== Arabidopsis thaliana Arogenate dehydratase/prephenate dehydratase 6, chloroplastic (ADT6) ==

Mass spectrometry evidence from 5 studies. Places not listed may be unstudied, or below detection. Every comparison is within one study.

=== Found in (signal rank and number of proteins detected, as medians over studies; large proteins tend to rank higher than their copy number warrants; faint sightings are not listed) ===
• root  #3700 of 6400 (2 studies, 3300 to 4100)
• whole plant  #6400 of 10000 (1 study)

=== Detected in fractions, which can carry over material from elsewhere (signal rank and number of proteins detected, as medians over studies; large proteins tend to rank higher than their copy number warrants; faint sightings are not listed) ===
• root, plasma membrane  #940 of 4800 (1 study)

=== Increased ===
• nitrogen starvation vs control with nitrogen, in atg7 knockout [Arabidopsis thaliana plants]: quantified only in atg7 N starvation (n=4)